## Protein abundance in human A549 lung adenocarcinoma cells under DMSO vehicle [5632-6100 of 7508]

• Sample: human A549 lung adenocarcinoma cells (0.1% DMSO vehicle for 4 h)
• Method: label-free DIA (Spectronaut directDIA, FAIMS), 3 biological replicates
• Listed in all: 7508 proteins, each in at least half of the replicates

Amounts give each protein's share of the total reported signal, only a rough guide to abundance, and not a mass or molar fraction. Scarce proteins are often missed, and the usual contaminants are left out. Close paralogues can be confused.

{"symbol": "TFPI2", "share (ppm)": 7.3}
{"symbol": "LRRC41", "share (ppm)": 7.3}
{"symbol": "NFIB", "share (ppm)": 7.3}
{"symbol": "CLNS1A", "share (ppm)": 7.2}
{"symbol": "SPNS1", "share (ppm)": 7.2}
{"symbol": "RUSC1", "share (ppm)": 7.2}
{"symbol": "ELP6", "share (ppm)": 7.2}
{"symbol": "ANKS3", "share (ppm)": 7.2}
{"symbol": "MARF1", "share (ppm)": 7.2}
{"symbol": "UNC13D", "share (ppm)": 7.2}
{"symbol": "BCL9L", "share (ppm)": 7.2}
{"symbol": "BCOR", "share (ppm)": 7.2}
{"symbol": "PAAT", "share (ppm)": 7.2}
{"symbol": "PCED1B", "share (ppm)": 7.2}
{"symbol": "MFN1", "share (ppm)": 7.2}
{"symbol": "ASXL2", "share (ppm)": 7.2}
{"symbol": "ANAPC16", "share (ppm)": 7.2}
{"symbol": "WDR7", "share (ppm)": 7.2}
{"symbol": "DAB2IP", "share (ppm)": 7.2}
{"symbol": "PDK3", "share (ppm)": 7.2}
{"symbol": "HOOK1", "share (ppm)": 7.2}
{"symbol": "KLHL11", "share (ppm)": 7.2}
{"symbol": "PLSCR3", "share (ppm)": 7.2}
{"symbol": "CCND1", "share (ppm)": 7.1}
{"symbol": "GDAP1", "share (ppm)": 7.1}
{"symbol": "LMBR1", "share (ppm)": 7.1}
{"symbol": "ITSN1", "share (ppm)": 7.1}
{"symbol": "PRICKLE3", "share (ppm)": 7.1}
{"symbol": "NRP1", "share (ppm)": 7.1}
{"symbol": "CRYBG1", "share (ppm)": 7.1}
{"symbol": "JAK2", "share (ppm)": 7.1}
{"symbol": "F2RL1", "share (ppm)": 7.1}
{"symbol": "TM7SF2", "share (ppm)": 7.1}
{"symbol": "RAB24", "share (ppm)": 7.1}
{"symbol": "ARB2A", "share (ppm)": 7.1}
{"symbol": "KDM4B", "share (ppm)": 7.1}
{"symbol": "FBXO44", "share (ppm)": 7.1}
{"symbol": "METTL5", "share (ppm)": 7.1}
{"symbol": "OBSL1", "share (ppm)": 7.1}
{"symbol": "CHEK1", "share (ppm)": 7.1}
{"symbol": "SDHC", "share (ppm)": 7.1}
{"symbol": "USP18", "share (ppm)": 7.1}
{"symbol": "SCAP", "share (ppm)": 7.1}
{"symbol": "BTRC", "share (ppm)": 7.1}
{"symbol": "IPO13", "share (ppm)": 7}
{"symbol": "S100A3", "share (ppm)": 7}
{"symbol": "RNASET2", "share (ppm)": 7}
{"symbol": "GLRX5", "share (ppm)": 7}
{"symbol": "TSC1", "share (ppm)": 7}
{"symbol": "SH3RF1", "share (ppm)": 7}
{"symbol": "NOPCHAP1", "share (ppm)": 7}
{"symbol": "GALNT6", "share (ppm)": 7}
{"symbol": "WDR62", "share (ppm)": 7}
{"symbol": "TMEM135", "share (ppm)": 7}
{"symbol": "TGFB2", "share (ppm)": 7}
{"symbol": "MTMR12", "share (ppm)": 7}
{"symbol": "PLEKHO2", "share (ppm)": 7}
{"symbol": "CNTNAP3B/CNTNAP3", "share (ppm)": 7}
{"symbol": "TNFRSF10A", "share (ppm)": 7}
{"symbol": "ZNHIT6", "share (ppm)": 7}
{"symbol": "SAV1", "share (ppm)": 7}
{"symbol": "FAM111B", "share (ppm)": 7}
{"symbol": "SLC9A7", "share (ppm)": 7}
{"symbol": "KAT2A", "share (ppm)": 7}
{"symbol": "GTPBP6", "share (ppm)": 7}
{"symbol": "NDUFAF6", "share (ppm)": 7}
{"symbol": "STX16", "share (ppm)": 7}
{"symbol": "MCL1", "share (ppm)": 7}
{"symbol": "RHOQ", "share (ppm)": 7}
{"symbol": "ARHGEF17", "share (ppm)": 7}
{"symbol": "GLIPR1", "share (ppm)": 7}
{"symbol": "ACTR1B", "share (ppm)": 6.9}
{"symbol": "ITFG1", "share (ppm)": 6.9}
{"symbol": "DHDDS", "share (ppm)": 6.9}
{"symbol": "ZNF281", "share (ppm)": 6.9}
{"symbol": "CCDC12", "share (ppm)": 6.9}
{"symbol": "TMEM9B", "share (ppm)": 6.9}
{"symbol": "ZNF592", "share (ppm)": 6.9}
{"symbol": "ECSIT", "share (ppm)": 6.9}
{"symbol": "RASA2", "share (ppm)": 6.9}
{"symbol": "PCYOX1L", "share (ppm)": 6.9}
{"symbol": "WDR89", "share (ppm)": 6.9}
{"symbol": "HIRIP3", "share (ppm)": 6.9}
{"symbol": "TTN", "share (ppm)": 6.9}
{"symbol": "SAP30L", "share (ppm)": 6.9}
{"symbol": "GTF2H2C", "share (ppm)": 6.9}
{"symbol": "MEGF8", "share (ppm)": 6.9}
{"symbol": "PIP5K1A", "share (ppm)": 6.9}
{"symbol": "TRAPPC6A", "share (ppm)": 6.9}
{"symbol": "EOLA1/EOLA2", "share (ppm)": 6.8}
{"symbol": "INCENP", "share (ppm)": 6.8}
{"symbol": "MED30", "share (ppm)": 6.8}
{"symbol": "PIBF1", "share (ppm)": 6.8}
{"symbol": "FAM3A", "share (ppm)": 6.8}
{"symbol": "TRIM27", "share (ppm)": 6.8}
{"symbol": "MLLT3", "share (ppm)": 6.8}
{"symbol": "GDPD1", "share (ppm)": 6.8}
{"symbol": "LMF2", "share (ppm)": 6.8}
{"symbol": "OSBPL11", "share (ppm)": 6.8}
{"symbol": "LAMA3", "share (ppm)": 6.8}
{"symbol": "CCDC102A", "share (ppm)": 6.8}
{"symbol": "ZBTB2", "share (ppm)": 6.8}
{"symbol": "MT2A", "share (ppm)": 6.8}
{"symbol": "ARL5B", "share (ppm)": 6.8}
{"symbol": "CUEDC1", "share (ppm)": 6.8}
{"symbol": "D2HGDH", "share (ppm)": 6.8}
{"symbol": "TNRC6B", "share (ppm)": 6.8}
{"symbol": "TECPR2", "share (ppm)": 6.8}
{"symbol": "PUS7L", "share (ppm)": 6.8}
{"symbol": "TBCEL", "share (ppm)": 6.8}
{"symbol": "RFFL", "share (ppm)": 6.7}
{"symbol": "DHRS3", "share (ppm)": 6.7}
{"symbol": "DTNBP1", "share (ppm)": 6.7}
{"symbol": "SCRN3", "share (ppm)": 6.7}
{"symbol": "ERCC5", "share (ppm)": 6.7}
{"symbol": "CKAP2", "share (ppm)": 6.7}
{"symbol": "NACC2", "share (ppm)": 6.7}
{"symbol": "CEP120", "share (ppm)": 6.7}
{"symbol": "SNIP1", "share (ppm)": 6.7}
{"symbol": "AGPAT3", "share (ppm)": 6.7}
{"symbol": "CHPF2", "share (ppm)": 6.7}
{"symbol": "RIPOR1", "share (ppm)": 6.7}
{"symbol": "CXXC1", "share (ppm)": 6.7}
{"symbol": "ZC3H8", "share (ppm)": 6.7}
{"symbol": "IDS", "share (ppm)": 6.7}
{"symbol": "PGPEP1", "share (ppm)": 6.7}
{"symbol": "RAPGEF1", "share (ppm)": 6.7}
{"symbol": "RIMKLB", "share (ppm)": 6.7}
{"symbol": "MARCHF5", "share (ppm)": 6.7}
{"symbol": "RNF169", "share (ppm)": 6.7}
{"symbol": "RNF25", "share (ppm)": 6.6}
{"symbol": "PHF10", "share (ppm)": 6.6}
{"symbol": "GATB", "share (ppm)": 6.6}
{"symbol": "TMEM63B", "share (ppm)": 6.6}
{"symbol": "GEMIN8", "share (ppm)": 6.6}
{"symbol": "METTL26", "share (ppm)": 6.6}
{"symbol": "SELENOH", "share (ppm)": 6.6}
{"symbol": "SLC25A52/SLC25A51", "share (ppm)": 6.6}
{"symbol": "CCNY", "share (ppm)": 6.6}
{"symbol": "ZFHX3", "share (ppm)": 6.6}
{"symbol": "SLC37A4", "share (ppm)": 6.6}
{"symbol": "HAUS2", "share (ppm)": 6.6}
{"symbol": "MGA", "share (ppm)": 6.6}
{"symbol": "FER", "share (ppm)": 6.6}
{"symbol": "ERO1B", "share (ppm)": 6.6}
{"symbol": "PDCD2", "share (ppm)": 6.6}
{"symbol": "FAT1", "share (ppm)": 6.6}
{"symbol": "BEND3", "share (ppm)": 6.6}
{"symbol": "ATG14", "share (ppm)": 6.6}
{"symbol": "NUDT12", "share (ppm)": 6.6}
{"symbol": "SGSH", "share (ppm)": 6.6}
{"symbol": "ARL6", "share (ppm)": 6.6}
{"symbol": "B9D2", "share (ppm)": 6.6}
{"symbol": "FARP2", "share (ppm)": 6.6}
{"symbol": "MED7", "share (ppm)": 6.6}
{"symbol": "NFX1", "share (ppm)": 6.6}
{"symbol": "PLCD1", "share (ppm)": 6.5}
{"symbol": "SMTN", "share (ppm)": 6.5}
{"symbol": "WDR76", "share (ppm)": 6.5}
{"symbol": "STIM2", "share (ppm)": 6.5}
{"symbol": "HMMR", "share (ppm)": 6.5}
{"symbol": "NXT1", "share (ppm)": 6.5}
{"symbol": "GLRX2", "share (ppm)": 6.5}
{"symbol": "TFE3", "share (ppm)": 6.5}
{"symbol": "MAZ", "share (ppm)": 6.5}
{"symbol": "VLDLR", "share (ppm)": 6.5}
{"symbol": "KLHDC2", "share (ppm)": 6.5}
{"symbol": "ELOA", "share (ppm)": 6.5}
{"symbol": "LPCAT3", "share (ppm)": 6.5}
{"symbol": "ZFX", "share (ppm)": 6.5}
{"symbol": "ZBTB8OS", "share (ppm)": 6.5}
{"symbol": "CACUL1", "share (ppm)": 6.5}
{"symbol": "TMCC1", "share (ppm)": 6.5}
{"symbol": "SEC22A", "share (ppm)": 6.5}
{"symbol": "NAV3", "share (ppm)": 6.5}
{"symbol": "COQ3", "share (ppm)": 6.5}
{"symbol": "CENPH", "share (ppm)": 6.5}
{"symbol": "ZER1", "share (ppm)": 6.5}
{"symbol": "FBXO11", "share (ppm)": 6.5}
{"symbol": "BPGM", "share (ppm)": 6.5}
{"symbol": "GMIP", "share (ppm)": 6.5}
{"symbol": "ALG8", "share (ppm)": 6.5}
{"symbol": "CEP55", "share (ppm)": 6.5}
{"symbol": "SMARCAL1", "share (ppm)": 6.5}
{"symbol": "CDC45", "share (ppm)": 6.5}
{"symbol": "KHDC4", "share (ppm)": 6.5}
{"symbol": "ENTPD6", "share (ppm)": 6.4}
{"symbol": "CP", "share (ppm)": 6.4}
{"symbol": "DHRS13", "share (ppm)": 6.4}
{"symbol": "LATS1", "share (ppm)": 6.4}
{"symbol": "FANCG", "share (ppm)": 6.4}
{"symbol": "CSGALNACT1", "share (ppm)": 6.4}
{"symbol": "SEC14L4", "share (ppm)": 6.4}
{"symbol": "NSUN6", "share (ppm)": 6.4}
{"symbol": "GNB4", "share (ppm)": 6.4}
{"symbol": "CAMK1D", "share (ppm)": 6.4}
{"symbol": "TRIM13", "share (ppm)": 6.4}
{"symbol": "NHEJ1", "share (ppm)": 6.4}
{"symbol": "BAP1", "share (ppm)": 6.4}
{"symbol": "SMPD1", "share (ppm)": 6.4}
{"symbol": "IFT172", "share (ppm)": 6.4}
{"symbol": "C9orf72", "share (ppm)": 6.4}
{"symbol": "CFD", "share (ppm)": 6.4}
{"symbol": "FOXRED2", "share (ppm)": 6.4}
{"symbol": "KBTBD2", "share (ppm)": 6.4}
{"symbol": "RPUSD4", "share (ppm)": 6.4}
{"symbol": "RNF123", "share (ppm)": 6.4}
{"symbol": "MFSD12", "share (ppm)": 6.4}
{"symbol": "CBLB", "share (ppm)": 6.4}
{"symbol": "DTWD2", "share (ppm)": 6.4}
{"symbol": "DCAF10", "share (ppm)": 6.4}
{"symbol": "MCUR1", "share (ppm)": 6.4}
{"symbol": "MTO1", "share (ppm)": 6.4}
{"symbol": "TMEM147", "share (ppm)": 6.3}
{"symbol": "FAM111A", "share (ppm)": 6.3}
{"symbol": "ARHGEF10L", "share (ppm)": 6.3}
{"symbol": "ZWINT", "share (ppm)": 6.3}
{"symbol": "CD109", "share (ppm)": 6.3}
{"symbol": "CNNM2", "share (ppm)": 6.3}
{"symbol": "RABGAP1L", "share (ppm)": 6.3}
{"symbol": "COQ8A", "share (ppm)": 6.3}
{"symbol": "AKTIP", "share (ppm)": 6.3}
{"symbol": "ELFN1", "share (ppm)": 6.3}
{"symbol": "RASA3", "share (ppm)": 6.3}
{"symbol": "PEX11B", "share (ppm)": 6.3}
{"symbol": "POLE4", "share (ppm)": 6.3}
{"symbol": "MGAT5B", "share (ppm)": 6.3}
{"symbol": "SEPSECS", "share (ppm)": 6.3}
{"symbol": "GGACT", "share (ppm)": 6.3}
{"symbol": "PRKAG2", "share (ppm)": 6.3}
{"symbol": "CRMP1", "share (ppm)": 6.3}
{"symbol": "KCTD6", "share (ppm)": 6.3}
{"symbol": "ICE2", "share (ppm)": 6.3}
{"symbol": "CHD9", "share (ppm)": 6.3}
{"symbol": "TDP1", "share (ppm)": 6.3}
{"symbol": "SNX14", "share (ppm)": 6.3}
{"symbol": "PLAAT3", "share (ppm)": 6.3}
{"symbol": "EXTL2", "share (ppm)": 6.3}
{"symbol": "NDUFV3", "share (ppm)": 6.3}
{"symbol": "PLEK2", "share (ppm)": 6.3}
{"symbol": "DUSP4", "share (ppm)": 6.3}
{"symbol": "GRAMD4", "share (ppm)": 6.2}
{"symbol": "LPIN3", "share (ppm)": 6.2}
{"symbol": "SPIN1", "share (ppm)": 6.2}
{"symbol": "PIKFYVE", "share (ppm)": 6.2}
{"symbol": "RUSC2", "share (ppm)": 6.2}
{"symbol": "ANKRD46", "share (ppm)": 6.2}
{"symbol": "TOR2A", "share (ppm)": 6.2}
{"symbol": "AIRIM", "share (ppm)": 6.2}
{"symbol": "ZNF280C", "share (ppm)": 6.2}
{"symbol": "FDX2", "share (ppm)": 6.2}
{"symbol": "ARLN", "share (ppm)": 6.2}
{"symbol": "BLM", "share (ppm)": 6.2}
{"symbol": "TRMT12", "share (ppm)": 6.2}
{"symbol": "PRCC", "share (ppm)": 6.2}
{"symbol": "DENND5A", "share (ppm)": 6.2}
{"symbol": "LRP6", "share (ppm)": 6.2}
{"symbol": "TCTN3", "share (ppm)": 6.2}
{"symbol": "HAUS1", "share (ppm)": 6.2}
{"symbol": "GXYLT1", "share (ppm)": 6.2}
{"symbol": "RBMX2", "share (ppm)": 6.2}
{"symbol": "NBEAL1", "share (ppm)": 6.2}
{"symbol": "MAU2", "share (ppm)": 6.2}
{"symbol": "ASMTL", "share (ppm)": 6.2}
{"symbol": "FAM234A", "share (ppm)": 6.2}
{"symbol": "RC3H1", "share (ppm)": 6.2}
{"symbol": "L1CAM", "share (ppm)": 6.2}
{"symbol": "TLE3", "share (ppm)": 6.2}
{"symbol": "POMK", "share (ppm)": 6.2}
{"symbol": "PROSER3", "share (ppm)": 6.2}
{"symbol": "JUND", "share (ppm)": 6.1}
{"symbol": "ANKRD13A", "share (ppm)": 6.1}
{"symbol": "RSBN1L", "share (ppm)": 6.1}
{"symbol": "RRN3", "share (ppm)": 6.1}
{"symbol": "NEFL", "share (ppm)": 6.1}
{"symbol": "LZTR1", "share (ppm)": 6.1}
{"symbol": "SOWAHC", "share (ppm)": 6.1}
{"symbol": "CDCA8", "share (ppm)": 6.1}
{"symbol": "OSTC", "share (ppm)": 6.1}
{"symbol": "ADAT3", "share (ppm)": 6.1}
{"symbol": "PRTFDC1", "share (ppm)": 6.1}
{"symbol": "LMF1", "share (ppm)": 6.1}
{"symbol": "LENG1", "share (ppm)": 6.1}
{"symbol": "TGFBR1", "share (ppm)": 6.1}
{"symbol": "TSPO", "share (ppm)": 6.1}
{"symbol": "ID1", "share (ppm)": 6.1}
{"symbol": "KEAP1", "share (ppm)": 6.1}
{"symbol": "ZMAT2", "share (ppm)": 6.1}
{"symbol": "BRF1", "share (ppm)": 6.1}
{"symbol": "ABCG2", "share (ppm)": 6.1}
{"symbol": "MTERF3", "share (ppm)": 6.1}
{"symbol": "OXR1", "share (ppm)": 6.1}
{"symbol": "GPR108", "share (ppm)": 6.1}
{"symbol": "GABRB3", "share (ppm)": 6.1}
{"symbol": "HGFAC", "share (ppm)": 6.1}
{"symbol": "EEF1AKMT4", "share (ppm)": 6.1}
{"symbol": "CHMP5", "share (ppm)": 6.1}
{"symbol": "ZNF330", "share (ppm)": 6.1}
{"symbol": "MAX", "share (ppm)": 6.1}
{"symbol": "C9orf78", "share (ppm)": 6.1}
{"symbol": "CST3", "share (ppm)": 6.1}
{"symbol": "ALG6", "share (ppm)": 6.1}
{"symbol": "FBXO2", "share (ppm)": 6.1}
{"symbol": "DDA1", "share (ppm)": 6.1}
{"symbol": "ABCA1", "share (ppm)": 6.1}
{"symbol": "TECPR1", "share (ppm)": 6.1}
{"symbol": "H2AC11/H2AC7/H2AC12/…", "share (ppm)": 6.1}
{"symbol": "HDAC4", "share (ppm)": 6}
{"symbol": "FAAP100", "share (ppm)": 6}
{"symbol": "DNAJC25", "share (ppm)": 6}
{"symbol": "CCDC59", "share (ppm)": 6}
{"symbol": "IFT70A", "share (ppm)": 6}
{"symbol": "AMMECR1", "share (ppm)": 6}
{"symbol": "RNF138", "share (ppm)": 6}
{"symbol": "ZNF384", "share (ppm)": 6}
{"symbol": "LYRM1", "share (ppm)": 6}
{"symbol": "FEM1B", "share (ppm)": 6}
{"symbol": "TMEM238", "share (ppm)": 6}
{"symbol": "SLC25A44", "share (ppm)": 6}
{"symbol": "ADCY6", "share (ppm)": 6}
{"symbol": "BORCS7", "share (ppm)": 6}
{"symbol": "MTERF1", "share (ppm)": 6}
{"symbol": "BCKDK", "share (ppm)": 6}
{"symbol": "COL5A1", "share (ppm)": 6}
{"symbol": "LHFPL2", "share (ppm)": 6}
{"symbol": "TSEN2", "share (ppm)": 6}
{"symbol": "BRD7", "share (ppm)": 6}
{"symbol": "CDK5RAP2", "share (ppm)": 6}
{"symbol": "FBXO38", "share (ppm)": 6}
{"symbol": "POLR2M", "share (ppm)": 6}
{"symbol": "FAM118B", "share (ppm)": 6}
{"symbol": "B4GALT5", "share (ppm)": 6}
{"symbol": "CDC20", "share (ppm)": 6}
{"symbol": "ATN1", "share (ppm)": 6}
{"symbol": "SAMD4A", "share (ppm)": 6}
{"symbol": "CDC42EP1", "share (ppm)": 5.9}
{"symbol": "GNPTG", "share (ppm)": 5.9}
{"symbol": "HELZ2", "share (ppm)": 5.9}
{"symbol": "KLHL42", "share (ppm)": 5.9}
{"symbol": "ZNF574", "share (ppm)": 5.9}
{"symbol": "UBTD2", "share (ppm)": 5.9}
{"symbol": "AMBRA1", "share (ppm)": 5.9}
{"symbol": "PFDN5", "share (ppm)": 5.9}
{"symbol": "DAXX", "share (ppm)": 5.9}
{"symbol": "TAF5", "share (ppm)": 5.9}
{"symbol": "PKP4", "share (ppm)": 5.9}
{"symbol": "SASH1", "share (ppm)": 5.9}
{"symbol": "GPSM1", "share (ppm)": 5.9}
{"symbol": "ZNHIT3", "share (ppm)": 5.9}
{"symbol": "GTPBP3", "share (ppm)": 5.9}
{"symbol": "ITPR1", "share (ppm)": 5.9}
{"symbol": "SORL1", "share (ppm)": 5.9}
{"symbol": "STARD4", "share (ppm)": 5.9}
{"symbol": "DYNC2LI1", "share (ppm)": 5.8}
{"symbol": "ARPP19", "share (ppm)": 5.8}
{"symbol": "HAVCR1", "share (ppm)": 5.8}
{"symbol": "TANGO2", "share (ppm)": 5.8}
{"symbol": "USB1", "share (ppm)": 5.8}
{"symbol": "N4BP1", "share (ppm)": 5.8}
{"symbol": "ENGASE", "share (ppm)": 5.8}
{"symbol": "IFT46", "share (ppm)": 5.8}
{"symbol": "ARHGEF5", "share (ppm)": 5.8}
{"symbol": "RRAGC", "share (ppm)": 5.8}
{"symbol": "SENP1", "share (ppm)": 5.8}
{"symbol": "MT-ND5", "share (ppm)": 5.8}
{"symbol": "ROBO1", "share (ppm)": 5.8}
{"symbol": "PIGH", "share (ppm)": 5.8}
{"symbol": "ERCC8", "share (ppm)": 5.8}
{"symbol": "EPDR1", "share (ppm)": 5.8}
{"symbol": "DENND1A", "share (ppm)": 5.8}
{"symbol": "PTDSS1", "share (ppm)": 5.8}
{"symbol": "MICAL1", "share (ppm)": 5.8}
{"symbol": "PIK3R2", "share (ppm)": 5.8}
{"symbol": "C1GALT1C1", "share (ppm)": 5.8}
{"symbol": "MBP", "share (ppm)": 5.8}
{"symbol": "MEST", "share (ppm)": 5.8}
{"symbol": "MKNK1", "share (ppm)": 5.8}
{"symbol": "ZKSCAN1", "share (ppm)": 5.8}
{"symbol": "PPT2", "share (ppm)": 5.8}
{"symbol": "CALB2", "share (ppm)": 5.8}
{"symbol": "SGCD", "share (ppm)": 5.8}
{"symbol": "TENT2", "share (ppm)": 5.8}
{"symbol": "SEL1L3", "share (ppm)": 5.8}
{"symbol": "EIF2AK3", "share (ppm)": 5.8}
{"symbol": "CCND3", "share (ppm)": 5.8}
{"symbol": "NEURL4", "share (ppm)": 5.7}
{"symbol": "SEPTIN5", "share (ppm)": 5.7}
{"symbol": "ZNF48", "share (ppm)": 5.7}
{"symbol": "TOPBP1", "share (ppm)": 5.7}
{"symbol": "ZBTB4", "share (ppm)": 5.7}
{"symbol": "NABP2", "share (ppm)": 5.7}
{"symbol": "JCAD", "share (ppm)": 5.7}
{"symbol": "TUBGCP5", "share (ppm)": 5.7}
{"symbol": "SREBF1", "share (ppm)": 5.7}
{"symbol": "MTFR1L", "share (ppm)": 5.7}
{"symbol": "TMEM222", "share (ppm)": 5.7}
{"symbol": "SLC25A46", "share (ppm)": 5.7}
{"symbol": "FN3K", "share (ppm)": 5.7}
{"symbol": "OXCT1", "share (ppm)": 5.7}
{"symbol": "ARSA", "share (ppm)": 5.7}
{"symbol": "TTPAL", "share (ppm)": 5.7}
{"symbol": "RPP14", "share (ppm)": 5.7}
{"symbol": "ZBED1", "share (ppm)": 5.7}
{"symbol": "NECTIN3", "share (ppm)": 5.7}
{"symbol": "CARD8", "share (ppm)": 5.7}
{"symbol": "CENPM", "share (ppm)": 5.7}
{"symbol": "KLF13", "share (ppm)": 5.7}
{"symbol": "HCFC2", "share (ppm)": 5.7}
{"symbol": "CCDC106", "share (ppm)": 5.7}
{"symbol": "MED25", "share (ppm)": 5.7}
{"symbol": "CTDSP1", "share (ppm)": 5.7}
{"symbol": "PNPLA2", "share (ppm)": 5.7}
{"symbol": "ACSL5", "share (ppm)": 5.7}
{"symbol": "NDUFAF1", "share (ppm)": 5.7}
{"symbol": "L3HYPDH", "share (ppm)": 5.7}
{"symbol": "PTPRK", "share (ppm)": 5.7}
{"symbol": "WIPI1", "share (ppm)": 5.6}
{"symbol": "ZC2HC1A", "share (ppm)": 5.6}
{"symbol": "COMMD5", "share (ppm)": 5.6}
{"symbol": "ING2", "share (ppm)": 5.6}
{"symbol": "PIGX", "share (ppm)": 5.6}
{"symbol": "AGO3", "share (ppm)": 5.6}
{"symbol": "PREX1", "share (ppm)": 5.6}
{"symbol": "CPNE4", "share (ppm)": 5.6}
{"symbol": "TAB2", "share (ppm)": 5.6}
{"symbol": "RPAP2", "share (ppm)": 5.6}
{"symbol": "SNX8", "share (ppm)": 5.6}
{"symbol": "BAK1", "share (ppm)": 5.6}
{"symbol": "PNPLA4", "share (ppm)": 5.6}
{"symbol": "SPICE1", "share (ppm)": 5.6}
{"symbol": "TNRC18", "share (ppm)": 5.6}
{"symbol": "RERE", "share (ppm)": 5.6}
{"symbol": "C5orf24", "share (ppm)": 5.6}
{"symbol": "UBXN2B", "share (ppm)": 5.6}
{"symbol": "SNX30", "share (ppm)": 5.6}
{"symbol": "REPIN1", "share (ppm)": 5.6}
{"symbol": "BLTP2", "share (ppm)": 5.6}
{"symbol": "TJAP1", "share (ppm)": 5.6}
{"symbol": "KLHDC3", "share (ppm)": 5.6}
{"symbol": "METTL9", "share (ppm)": 5.6}
{"symbol": "CAPN7", "share (ppm)": 5.6}
{"symbol": "RIC1", "share (ppm)": 5.5}
{"symbol": "TIMM10", "share (ppm)": 5.5}
{"symbol": "PDZK1IP1", "share (ppm)": 5.5}
{"symbol": "SLC39A10", "share (ppm)": 5.5}
{"symbol": "ACTN2", "share (ppm)": 5.5}
{"symbol": "PSMB9", "share (ppm)": 5.5}
{"symbol": "XPO6", "share (ppm)": 5.5}
{"symbol": "KMT2C", "share (ppm)": 5.5}
{"symbol": "SDR39U1", "share (ppm)": 5.5}
{"symbol": "CWC27", "share (ppm)": 5.5}
{"symbol": "TTC12", "share (ppm)": 5.5}
{"symbol": "GEMIN2", "share (ppm)": 5.5}
{"symbol": "METTL8", "share (ppm)": 5.5}
{"symbol": "TFAP2A/TFAP2B", "share (ppm)": 5.5}
{"symbol": "GARRE1", "share (ppm)": 5.5}
{"symbol": "SMCR8", "share (ppm)": 5.5}
{"symbol": "MGRN1", "share (ppm)": 5.5}
{"symbol": "TADA2B", "share (ppm)": 5.5}
{"symbol": "POFUT2", "share (ppm)": 5.5}
{"symbol": "APOBEC3F", "share (ppm)": 5.5}
{"symbol": "SCLT1", "share (ppm)": 5.5}
{"symbol": "TGOLN2", "share (ppm)": 5.5}
{"symbol": "CDKN1A", "share (ppm)": 5.5}
{"symbol": "ALKBH6", "share (ppm)": 5.5}
{"symbol": "MADD", "share (ppm)": 5.5}
{"symbol": "PLA2G7", "share (ppm)": 5.5}
{"symbol": "RBM4B", "share (ppm)": 5.5}
{"symbol": "ANKRD44", "share (ppm)": 5.5}